## Filip1 (Filamin-A-interacting protein 1) in Rattus norvegicus [Q8K4T4]

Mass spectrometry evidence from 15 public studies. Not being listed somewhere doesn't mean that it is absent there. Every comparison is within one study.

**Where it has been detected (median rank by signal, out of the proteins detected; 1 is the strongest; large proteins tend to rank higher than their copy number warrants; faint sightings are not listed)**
  heart [no. 1100 of 6400 (3 studies, 840 to 3100)]
  cardiomyocytes [no. 1100 of 5500 (1 study)]
  left atrium [no. 1800 of 5600 (1 study)]
  right atrium [no. 1900 of 5700 (1 study)]
  left ventricle [no. 1900 of 5400 (1 study)]
  right ventricle [no. 1900 of 5300 (1 study)]
  primitive heart tube [no. 2600 of 7100 (1 study)]
  heart left ventricle [no. 2200 of 3400 (3 studies, 1800 to 2600)]
  cultured neuronal cells [no. 4400 of 6300 (1 study)]
  INS-1E cells [no. 6300 of 10000 (1 study)]

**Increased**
  membrane-enriched fraction of rat L6 myoblast cell line differentiated into myotubes | 1 day of differentiation vs undifferentiated myoblasts | 1.4-fold (n=3)
  membrane-enriched fraction of rat L6 myoblast cell line differentiated into myotubes | 3 days of differentiation vs undifferentiated myoblasts | 2.1-fold (n=3)
  membrane-enriched fraction of rat L6 myoblast cell line differentiated into myotubes | 7-day myotubes vs undifferentiated myoblasts | 2.3-fold (n=3)
  rat PC12 cells (total cell lysate) | ATG5 knockout vs wild type | quantified only in ATG5 KO (n=3)

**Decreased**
  hippocampus of 8.5-month-old male rats | NHE6 knockout vs wild type | 2.2-fold (n=7)

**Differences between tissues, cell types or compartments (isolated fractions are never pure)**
  Rattus norvegicus INS-1E cells | cytoplasm vs total lysate | 1.9-fold higher (n=3)

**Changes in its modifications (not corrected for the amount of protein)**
  S1054 phosphorylation (Q8K4T4): differentiated rat L6 myotubes | thapsigargin vs untreated | 2.6-fold higher (n=4)
  S1203 phosphorylation (Q8K4T4): differentiated rat L6 myotubes | aripiprazole vs untreated | 2.9-fold higher (n=4)
  S1203 phosphorylation (Q8K4T4): differentiated rat L6 myotubes | thapsigargin vs untreated | 3.8-fold higher (n=4)
  S1206 phosphorylation (Q8K4T4): differentiated rat L6 myotubes | aripiprazole vs untreated | 2.8-fold higher (n=4)
  S1206 phosphorylation (Q8K4T4): differentiated rat L6 myotubes | thapsigargin vs untreated | 3.8-fold higher (n=4)
  S978 phosphorylation (Q8K4T4): differentiated rat L6 myotubes | thapsigargin vs untreated | 1.5-fold lower (n=4)
  S990 phosphorylation (Q8K4T4): differentiated rat L6 myotubes | thapsigargin vs untreated | 3.6-fold lower (n=4)